== Proteins in human tears collected on Schirmer strips three months after LASIK or PRK, from patients without eye pain (1 to 333 of 3332) ==

Tears were absorbed onto Schirmer strips from adults three months after laser refractive surgery (LASIK or PRK), after a topical anaesthetic drop. These patients rated their eye pain below 1 on a 0–10 scale at that visit. Schirmer strips touch the conjunctiva, so they collect tears together with some cells and plasma-derived proteins from the ocular surface.

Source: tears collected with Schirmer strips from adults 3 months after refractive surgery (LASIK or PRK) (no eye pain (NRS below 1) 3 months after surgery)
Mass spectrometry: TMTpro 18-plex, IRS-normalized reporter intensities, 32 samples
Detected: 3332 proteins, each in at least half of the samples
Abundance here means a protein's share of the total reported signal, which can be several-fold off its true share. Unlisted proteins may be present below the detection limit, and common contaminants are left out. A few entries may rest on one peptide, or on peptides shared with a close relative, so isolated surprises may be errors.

Albumin (ALB): 17%; Lactotransferrin (LTF): 15%; Lysozyme C (LYZ): 11%; Zinc-alpha-2-glycoprotein (AZGP1): 2%; Polymeric immunoglobulin receptor (PIGR): 1.3%; Alpha-enolase (ENO1): 1.1%; Immunoglobulin heavy constant alpha 1 (IGHA1): 0.96%; Serotransferrin (TF): 0.92%; Complement C3 (C3): 0.87%; Mammaglobin-B (SCGB2A1): 0.87%; Secretoglobin family 1D member 1 (SCGB1D1): 0.79%; Immunoglobulin kappa constant (IGKC): 0.7%; Alpha-1-antitrypsin (SERPINA1): 0.6%; Pyruvate kinase PKM (PKM): 0.55%; Heat shock 70 kDa protein 1A (HSPA1A): 0.51%; Gelsolin (GSN): 0.5%; Aldehyde dehydrogenase 1A1 (ALDH1A1): 0.46%; Apolipoprotein A-I (APOA1): 0.43%; Protein S100-A9 (S100A9): 0.42%; Protein-glutamine gamma-glutamyltransferase 2 (TGM2): 0.42%.
Annexin A1 (ANXA1): 0.41%; Phosphoglycerate kinase 1 (PGK1): 0.41%; Proline-rich protein 4 (PRR4): 0.35%; Annexin A2 (ANXA2): 0.34%; Leukocyte elastase inhibitor (SERPINB1): 0.31%; Glyceraldehyde-3-phosphate dehydrogenase (GAPDH): 0.3%; Protein S100-A8 (S100A8): 0.28%; Myosin-14 (MYH14): 0.28%; Basement membrane-specific heparan sulfate proteoglycan core protein (HSPG2): 0.28%; Peroxiredoxin-1 (PRDX1): 0.28%; Pancreatic adenocarcinoma up-regulated factor (ZG16B): 0.27%; Actin, cytoplasmic 1 (ACTB): 0.26%; Profilin-1 (PFN1): 0.26%; Fructose-bisphosphate aldolase A (ALDOA): 0.25%; Vitamin D-binding protein (GC): 0.25%; Immunoglobulin lambda-like polypeptide 5 (IGLL5): 0.25%; Galectin-3 (LGALS3): 0.24%; Myosin-9 (MYH9): 0.24%; Antileukoproteinase (SLPI): 0.23%; 6-phosphogluconate dehydrogenase, decarboxylating (PGD): 0.23%.
Heat shock protein beta-1 (HSPB1): 0.23%; Ceruloplasmin (CP): 0.22%; Complement C4-B (C4B): 0.21%; Apolipoprotein B-100 (APOB): 0.21%; Elongation factor 2 (EEF2): 0.21%; Aldehyde dehydrogenase, dimeric NADP-preferring (ALDH3A1): 0.21%; Argininosuccinate synthase (ASS1): 0.2%; Clusterin (CLU): 0.2%; Ezrin (EZR): 0.19%; Elongation factor 1-alpha 1 (EEF1A1): 0.19%; Glycogen phosphorylase, liver form (PYGL): 0.19%; Methanethiol oxidase (SELENBP1): 0.19%; Annexin A5 (ANXA5): 0.19%; Heat shock cognate 71 kDa protein (HSPA8): 0.19%; Scavenger receptor cysteine-rich domain-containing protein DMBT1 (DMBT1): 0.18%; Alpha-2-macroglobulin (A2M): 0.18%; Immunoglobulin J chain (JCHAIN): 0.18%; Ras GTPase-activating-like protein IQGAP1 (IQGAP1): 0.18%; Alpha-actinin-4 (ACTN4): 0.18%; Triosephosphate isomerase (TPI1): 0.18%.
Peptidyl-prolyl cis-trans isomerase A (PPIA): 0.18%; Nucleobindin-2 (NUCB2): 0.17%; Antithrombin-III (SERPINC1): 0.17%; Glutathione S-transferase P (GSTP1): 0.17%; Peroxiredoxin-6 (PRDX6): 0.17%; Glucose-6-phosphate isomerase (GPI): 0.16%; Hemopexin (HPX): 0.16%; Complement factor B (CFB): 0.16%; Cytoplasmic dynein 1 heavy chain 1 (DYNC1H1): 0.16%; L-lactate dehydrogenase A chain (LDHA): 0.16%; Adenylyl cyclase-associated protein 1 (CAP1): 0.15%; Cytosol aminopeptidase (LAP3): 0.15%; Fibrinogen alpha chain (FGA): 0.15%; Neuroblast differentiation-associated protein AHNAK (AHNAK): 0.15%; Protein S100-A4 (S100A4): 0.14%; Mucin-5AC (MUC5AC): 0.14%; Clathrin heavy chain 1 (CLTC): 0.14%; Nucleoside diphosphate kinase B (NME2): 0.14%; Immunoglobulin heavy constant mu (IGHM): 0.14%; Programmed cell death 6-interacting protein (PDCD6IP): 0.14%.
Mesothelin (MSLN): 0.14%; Proteasome activator complex subunit 1 (PSME1): 0.14%; Malate dehydrogenase, cytoplasmic (MDH1): 0.13%; Alpha-1-antichymotrypsin (SERPINA3): 0.13%; Ubiquitin-like modifier-activating enzyme 1 (UBA1): 0.13%; Vinculin (VCL): 0.13%; Endoplasmic reticulum chaperone BiP (HSPA5): 0.13%; Calpain-1 catalytic subunit (CAPN1): 0.13%; Protein disulfide-isomerase A3 (PDIA3): 0.13%; Protein disulfide-isomerase (P4HB): 0.13%; Alcohol dehydrogenase 1C (ADH1C): 0.12%; Glutathione reductase, mitochondrial (GSR): 0.12%; Aldo-keto reductase family 1 member A1 (AKR1A1): 0.12%; Chloride intracellular channel protein 1 (CLIC1): 0.12%; Phospholipase A2, membrane associated (PLA2G2A): 0.12%; Glutathione S-transferase A2 (GSTA2): 0.12%; Transketolase (TKT): 0.12%; Heat shock protein HSP 90-alpha (HSP90AA1): 0.12%; Transitional endoplasmic reticulum ATPase (VCP): 0.12%; Cytosolic non-specific dipeptidase (CNDP2): 0.12%.
Plastin-3 (PLS3): 0.12%; Transaldolase (TALDO1): 0.11%; WD repeat-containing protein 1 (WDR1): 0.11%; Immunoglobulin heavy constant alpha 2 (IGHA2): 0.11%; Transcobalamin-1 (TCN1): 0.11%; All-trans-retinol dehydrogenase [NAD(+)] ADH7 (ADH7): 0.11%; Transthyretin (TTR): 0.11%; 14-3-3 protein zeta/delta (YWHAZ): 0.11%; Calreticulin (CALR): 0.11%; Complement factor H (CFH): 0.11%; Phosphatidylethanolamine-binding protein 1 (PEBP1): 0.11%; Isocitrate dehydrogenase [NADP] cytoplasmic (IDH1): 0.1%; Serpin B5 (SERPINB5): 0.1%; Lactoperoxidase (LPO): 0.1%; Actin, alpha cardiac muscle 1 (ACTC1): 0.1%; Neutrophil gelatinase-associated lipocalin (LCN2): 0.1%; Phosphoglycerate mutase 1 (PGAM1): 0.1%; Retinaldehyde dehydrogenase 3 (ALDH1A3): 0.1%; Fatty acid-binding protein 5 (FABP5): 0.099%; Inorganic pyrophosphatase (PPA1): 0.098%.
14-3-3 protein epsilon (YWHAE): 0.098%; Spectrin alpha chain, non-erythrocytic 1 (SPTAN1): 0.097%; Fibrinogen gamma chain (FGG): 0.097%; Peroxiredoxin-5, mitochondrial (PRDX5): 0.096%; Puromycin-sensitive aminopeptidase (NPEPPS): 0.095%; Prelamin-A/C (LMNA): 0.094%; Annexin A3 (ANXA3): 0.094%; Major vault protein (MVP): 0.091%; Fibrinogen beta chain (FGB): 0.091%; Aminopeptidase B (RNPEP): 0.091%; Kininogen-1 (KNG1): 0.09%; Prosaposin (PSAP): 0.09%; ATP synthase F(1) complex subunit alpha, mitochondrial (ATP5F1A): 0.089%; Cystatin-S (CST4): 0.088%; Apolipoprotein A-IV (APOA4): 0.088%; Ubiquitin-like modifier-activating enzyme 6 (UBA6): 0.088%; T-complex protein 1 subunit theta (CCT8): 0.087%; Alpha-2-HS-glycoprotein (AHSG): 0.087%; Cullin-associated NEDD8-dissociated protein 1 (CAND1): 0.086%; Plasminogen (PLG): 0.085%.
UTP--glucose-1-phosphate uridylyltransferase (UGP2): 0.085%; Glutathione S-transferase omega-1 (GSTO1): 0.084%; Cathepsin D (CTSD): 0.083%; Endoplasmin (HSP90B1): 0.082%; Superoxide dismutase [Cu-Zn] (SOD1): 0.081%; GDP-mannose 4,6 dehydratase (GMDS): 0.081%; Periplakin (PPL): 0.081%; Immunoglobulin lambda constant 2 (IGLC2): 0.079%; Alcohol dehydrogenase class-3 (ADH5): 0.079%; Rab GDP dissociation inhibitor beta (GDI2): 0.079%; Immunoglobulin heavy constant gamma 2 (IGHG2): 0.078%; Leukotriene A-4 hydrolase (LTA4H): 0.078%; Adenosylhomocysteinase (AHCY): 0.078%; Annexin A11 (ANXA11): 0.077%; Haptoglobin (HP): 0.077%; Cathepsin B (CTSB): 0.077%; Immunoglobulin heavy constant gamma 1 (IGHG1): 0.077%; Plasma protease C1 inhibitor (SERPING1): 0.076%; Cystatin-SN (CST1): 0.076%; T-complex protein 1 subunit beta (CCT2): 0.076%.
Peroxiredoxin-2 (PRDX2): 0.075%; Beta-2-microglobulin (B2M): 0.075%; Cofilin-1 (CFL1): 0.075%; 4-trimethylaminobutyraldehyde dehydrogenase (ALDH9A1): 0.074%; Proteasome activator complex subunit 2 (PSME2): 0.074%; Glutamine--fructose-6-phosphate aminotransferase [isomerizing] 1 (GFPT1): 0.074%; Calpastatin (CAST): 0.073%; Neutral alpha-glucosidase AB (GANAB): 0.073%; 14-3-3 protein sigma (SFN): 0.073%; Glyoxalase domain-containing protein 4 (GLOD4): 0.072%; Interleukin-1 receptor antagonist protein (IL1RN): 0.072%; Secreted frizzled-related protein 1 (SFRP1): 0.071%; Heat shock 70 kDa protein 4 (HSPA4): 0.071%; Afamin (AFM): 0.071%; Inter-alpha-trypsin inhibitor heavy chain H4 (ITIH4): 0.071%; Parkinson disease protein 7 (PARK7): 0.071%; T-complex protein 1 subunit epsilon (CCT5): 0.069%; Inter-alpha-trypsin inhibitor heavy chain H2 (ITIH2): 0.069%; Dipeptidyl peptidase 3 (DPP3): 0.069%; Annexin A4 (ANXA4): 0.069%.
Talin-1 (TLN1): 0.069%; Filamin-B (FLNB): 0.068%; Nicotinamide phosphoribosyltransferase (NAMPT): 0.068%; Cystatin-B (CSTB): 0.067%; Calpain-2 catalytic subunit (CAPN2): 0.067%; Actin-related protein 2/3 complex subunit 2 (ARPC2): 0.066%; Galectin-3-binding protein (LGALS3BP): 0.065%; Eukaryotic translation initiation factor 5A-1 (EIF5A): 0.065%; Carbonyl reductase [NADPH] 1 (CBR1): 0.065%; Alpha-1-acid glycoprotein 1 (ORM1): 0.064%; Glycogen phosphorylase, brain form (PYGB): 0.064%; Prolyl endopeptidase (PREP): 0.064%; Plectin (PLEC): 0.064%; Cystatin-C (CST3): 0.062%; Scinderin (SCIN): 0.062%; Phosphoglucomutase-1 (PGM1): 0.062%; DnaJ homolog subfamily C member 3 (DNAJC3): 0.061%; T-complex protein 1 subunit alpha (TCP1): 0.061%; T-complex protein 1 subunit eta (CCT7): 0.06%; Prothrombin (F2): 0.059%.
45 kDa calcium-binding protein (SDF4): 0.059%; Cytosolic 10-formyltetrahydrofolate dehydrogenase (ALDH1L1): 0.059%; Fructose-1,6-bisphosphatase 1 (FBP1): 0.058%; Histone H4 (H4C1): 0.057%; Sodium/potassium-transporting ATPase subunit alpha-1 (ATP1A1): 0.057%; Vesicle-fusing ATPase (NSF): 0.057%; Translationally-controlled tumor protein (TPT1): 0.057%; DNA dC->dU-editing enzyme APOBEC-3A (APOBEC3A): 0.057%; Protein S100-A6 (S100A6): 0.056%; UMP-CMP kinase (CMPK1): 0.056%; Thioredoxin (TXN): 0.055%; Rho GDP-dissociation inhibitor 2 (ARHGDIB): 0.055%; Stress-induced-phosphoprotein 1 (STIP1): 0.055%; Catechol O-methyltransferase (COMT): 0.055%; Glucose-6-phosphate 1-dehydrogenase (G6PD): 0.055%; T-complex protein 1 subunit gamma (CCT3): 0.054%; Phospholipid transfer protein (PLTP): 0.052%; Calumenin (CALU): 0.052%; Hsc70-interacting protein (ST13): 0.051%; B-cell receptor-associated protein 31 (BCAP31): 0.051%.
Kynureninase (KYNU): 0.051%; Nicotinate phosphoribosyltransferase (NAPRT): 0.051%; Beta-2-glycoprotein 1 (APOH): 0.049%; Cell division control protein 42 homolog (CDC42): 0.048%; Thymidine phosphorylase (TYMP): 0.048%; Ribonuclease inhibitor (RNH1): 0.048%; Ubiquitin-ribosomal protein eS31 fusion protein (RPS27A): 0.047%; Unconventional myosin-VI (MYO6): 0.047%; Alpha-1B-glycoprotein (A1BG): 0.046%; Echinoderm microtubule-associated protein-like 2 (EML2): 0.046%; Quinone oxidoreductase (CRYZ): 0.046%; Anterior gradient protein 2 homolog (AGR2): 0.046%; Immunoglobulin heavy variable 3-15 (IGHV3-15): 0.046%; Proteasome subunit alpha type-3 (PSMA3): 0.046%; Serine/threonine-protein phosphatase 2A 65 kDa regulatory subunit A alpha isoform (PPP2R1A): 0.045%; NAD(P)H dehydrogenase [quinone] 1 (NQO1): 0.045%; Proteasome subunit alpha type-1 (PSMA1): 0.044%; Sorbitol dehydrogenase (SORD): 0.044%; Phosphopentomutase (PGM2): 0.044%; Immunoglobulin heavy variable 3-7 (IGHV3-7): 0.044%.
Xaa-Pro aminopeptidase 1 (XPNPEP1): 0.044%; Bifunctional glutamate/proline--tRNA ligase (EPRS1): 0.044%; T-complex protein 1 subunit zeta (CCT6A): 0.044%; Transgelin-2 (TAGLN2): 0.044%; Protein Niban 2 (NIBAN2): 0.044%; Alpha-amylase 1B (AMY1B): 0.044%; Elongation factor 1-gamma (EEF1G): 0.043%; Bifunctional purine biosynthesis protein ATIC (ATIC): 0.043%; Importin subunit beta-1 (KPNB1): 0.043%; Desmoplakin (DSP): 0.043%; Nucleobindin-1 (NUCB1): 0.043%; PDZ and LIM domain protein 1 (PDLIM1): 0.043%; L-lactate dehydrogenase B chain (LDHB): 0.043%; Tropomyosin alpha-4 chain (TPM4): 0.043%; Protein Niban 1 (NIBAN1): 0.043%; Signal transducer and activator of transcription 1-alpha/beta (STAT1): 0.043%; Perilipin-3 (PLIN3): 0.042%; 26S proteasome non-ATPase regulatory subunit 2 (PSMD2): 0.042%; Glutathione synthetase (GSS): 0.042%; Golgi membrane protein 1 (GOLM1): 0.042%.
Macrophage-capping protein (CAPG): 0.041%; Actin-related protein 3 (ACTR3): 0.041%; Alpha-crystallin B chain (CRYAB): 0.041%; Histidine-rich glycoprotein (HRG): 0.041%; Peptidyl-prolyl cis-trans isomerase B (PPIB): 0.04%; Destrin (DSTN): 0.04%; Hypoxia up-regulated protein 1 (HYOU1): 0.04%; Inter-alpha-trypsin inhibitor heavy chain H1 (ITIH1): 0.039%; C-1-tetrahydrofolate synthase, cytoplasmic (MTHFD1): 0.039%; Actin-related protein 2 (ACTR2): 0.039%; Complement C5 (C5): 0.039%; UDP-glucose 4-epimerase (GALE): 0.039%; Ribonuclease 4 (RNASE4): 0.039%; Glutamine synthetase (GLUL): 0.039%; V-type proton ATPase catalytic subunit A (ATP6V1A): 0.038%; Tryptophan--tRNA ligase, cytoplasmic (WARS1): 0.038%; Small ribosomal subunit protein uS3 (RPS3): 0.038%; Apolipoprotein D (APOD): 0.038%; Coatomer subunit delta (ARCN1): 0.038%; Glycerol-3-phosphate dehydrogenase 1-like protein (GPD1L): 0.037%.
D-3-phosphoglycerate dehydrogenase (PHGDH): 0.037%; Myosin light polypeptide 6 (MYL6): 0.037%; S-formylglutathione hydrolase (ESD): 0.037%; 26S proteasome regulatory subunit 6A (PSMC3): 0.037%; Immunoglobulin kappa variable 3-11 (IGKV3-11): 0.036%; Heat shock protein HSP 90-beta (HSP90AB1): 0.036%; Rho GDP-dissociation inhibitor 1 (ARHGDIA): 0.036%; Xanthine dehydrogenase/oxidase (XDH): 0.036%; Proteasome subunit alpha type-7 (PSMA7): 0.035%; Coatomer subunit alpha (COPA): 0.035%; Sulfhydryl oxidase 1 (QSOX1): 0.035%; PDZ and LIM domain protein 5 (PDLIM5): 0.035%; Glutathione peroxidase 1 (GPX1): 0.035%; Plastin-1 (PLS1): 0.035%; T-complex protein 1 subunit delta (CCT4): 0.035%; Myosin regulatory light chain 12B (MYL12B): 0.035%; Sodium-dependent phosphate transport protein 2B (SLC34A2): 0.035%; Actin-related protein 2/3 complex subunit 1B (ARPC1B): 0.034%; Aminopeptidase N (ANPEP): 0.034%; High mobility group protein B1 (HMGB1): 0.034%.
SPARC-like protein 1 (SPARCL1): 0.034%; Complement component C9 (C9): 0.034%; Translin (TSN): 0.034%; Coatomer subunit beta' (COPB2): 0.034%; Protein diaphanous homolog 1 (DIAPH1): 0.034%; Malate dehydrogenase, mitochondrial (MDH2): 0.033%; Coatomer subunit beta (COPB1): 0.033%; Kinesin-like protein KIF21A (KIF21A): 0.033%; Prostaglandin reductase 1 (PTGR1): 0.033%; Platelet-activating factor acetylhydrolase IB subunit beta (PAFAH1B1): 0.033%; Kinesin-1 heavy chain (KIF5B): 0.033%; Arginine--tRNA ligase, cytoplasmic (RARS1): 0.033%; Alanine--tRNA ligase, cytoplasmic (AARS1): 0.032%; Chitinase-3-like protein 2 (CHI3L2): 0.032%; Serine--tRNA ligase, cytoplasmic (SARS1): 0.032%; Coronin-1B (CORO1B): 0.032%; Phosphatidylinositol transfer protein alpha isoform (PITPNA): 0.032%; Ubiquitin carboxyl-terminal hydrolase 5 (USP5): 0.032%; Triokinase/FMN cyclase (TKFC): 0.032%; Proteasome subunit alpha type-6 (PSMA6): 0.032%.
ATP-dependent 6-phosphofructokinase, liver type (PFKL): 0.031%; Proteasome subunit beta type-1 (PSMB1): 0.031%; Asparagine--tRNA ligase, cytoplasmic (NARS1): 0.031%; Aspartate--tRNA ligase, cytoplasmic (DARS1): 0.031%; Obg-like ATPase 1 (OLA1): 0.031%; 26S proteasome non-ATPase regulatory subunit 3 (PSMD3): 0.031%; Protein disulfide-isomerase A4 (PDIA4): 0.031%; Complement decay-accelerating factor (CD55): 0.031%; DNA damage-binding protein 1 (DDB1): 0.031%; Complement factor I (CFI): 0.031%; C-X-C motif chemokine 17 (CXCL17): 0.031%; Thioredoxin reductase 1, cytoplasmic (TXNRD1): 0.03%; Flavin reductase (NADPH) (BLVRB): 0.03%.

After albumin, which heads the list, the classic lacrimal gland secretions are prominent: lactotransferrin, lysozyme C, zinc-alpha-2-glycoprotein, proline-rich protein 4 and the secretoglobins mammaglobin-B and SCGB1D1. Secretory IgA components (polymeric immunoglobulin receptor, IGHA1, kappa chain) are also prominent. Albumin, transferrin, complement C3 and apolipoproteins point to plasma-derived protein, and glycolytic enzymes, annexins and ALDH3A1 point to shed surface epithelial cells. Values are each protein's share of the total reporter signal, not absolute amounts.